**Washc2 – WASH complex subunit 2, Rattus norvegicus**

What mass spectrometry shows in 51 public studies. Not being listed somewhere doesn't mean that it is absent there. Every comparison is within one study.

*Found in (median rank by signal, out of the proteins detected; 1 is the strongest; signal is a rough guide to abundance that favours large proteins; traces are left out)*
* bone marrow mesenchymal stromal cells — no. 410 of 7300 (1 study)
* neurointermediate lobe of pituitary — no. 540 of 7400 (2 studies, 530 to 550)
* lateral septum — no. 760 of 3800 (1 study)
* visual cortex — no. 690 of 1900 (1 study)
* PC12 cells — no. 680 of 1900 (1 study)
* cardiac fibroblasts — no. 1000 of 2800 (1 study)
* heart — no. 970 of 2100 (4 studies, 510 to 3400)
* cardiomyocytes — no. 1400 of 4200 (2 studies, 1400 to 1500)
* kidney — no. 1800 of 6200 (4 studies, 1400 to 2900)
* NR8383 macrophages — no. 840 of 1300 (1 study)
* NR8383 cells — no. 1400 of 3700 (2 studies, 920 to 1900)
* spleen — no. 1300 of 2600 (1 study)
* astrocytes — no. 1800 of 3700 (1 study)
* cultured neuronal cells — no. 2300 of 6300 (1 study)
* brain — no. 1900 of 3900 (1 study)
* INS-1E cells — no. 2400 of 6300 (2 studies, 1600 to 3200)
* RCS cells — no. 1800 of 3400 (1 study)
* INS-1 832/13 cells — no. 1700 of 3200 (1 study)
* hippocampus — no. 2400 of 6200 (4 studies, 1900 to 4400)
* liver — no. 1800 of 3500 (8 studies, middle half 1700 to 2300)
* frontal cortex — no. 2600 of 5800 (2 studies, 2000 to 3300)
* cerebral cortex — no. 2200 of 3900 (1 study)
* medial amygdala — no. 2400 of 4500 (1 study)
* cerebellum molecular layer — no. 2800 of 5100 (1 study)
* cortical neurons — no. 2700 of 4700 (1 study)
* oligodendrocyte precursor cells — no. 2300 of 3400 (1 study)
* submandibular gland — no. 2700 of 4700 (1 study)
* kidney tubules — no. 3100 of 5900 (1 study)
* heart primordium — no. 3500 of 7200 (1 study)
* cerebellar white matter — no. 2900 of 4900 (1 study)
* lung — no. 3100 of 5100 (3 studies, 1700 to 3200)
* trigeminal ganglion — no. 3100 of 4800 (1 study)
* primitive heart tube — no. 3900 of 7100 (1 study)
* spinal cord — no. 3700 of 6200 (3 studies, 2400 to 4300)
* glomerulus — no. 3800 of 6200 (1 study)

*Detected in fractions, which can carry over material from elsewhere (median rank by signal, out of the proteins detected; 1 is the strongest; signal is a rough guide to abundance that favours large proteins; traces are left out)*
* INS-1E cells, membranes — no. 1700 of 9300 (1 study)

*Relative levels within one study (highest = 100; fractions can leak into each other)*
* fractions of INS-1E cells: membranes 100, whole 42, cytoplasm 31, nucleus 16

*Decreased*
* supravalvar aortic stenosis vs sham control, both sedentary — left ventricle myocardium of adult Wistar rats — 1.6-fold (n=10)

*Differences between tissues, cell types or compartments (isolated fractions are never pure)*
* cardiac fibroblasts vs cardiomyocytes — Rattus norvegicus — 1.9-fold higher (n=3)
* cytoplasm vs total lysate — Rattus norvegicus INS-1E cells — 1.9-fold lower (n=3)
* membrane fraction vs total lysate — Rattus norvegicus INS-1E cells — 1.8-fold higher (n=3)
* nucleus vs total lysate — Rattus norvegicus INS-1E cells — 2.8-fold lower (n=3)

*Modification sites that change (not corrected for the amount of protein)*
* S1041 phosphorylation (Q80X08): thapsigargin vs untreated — differentiated rat L6 myotubes — 25-fold higher (n=4)
* S384 phosphorylation (Q80X08): hyperosmotic stress vs untreated — differentiated rat L6 myotubes — 4.2-fold lower (n=3)
* S387 phosphorylation (Q80X08): hyperosmotic stress vs untreated — differentiated rat L6 myotubes — 3.6-fold lower (n=3)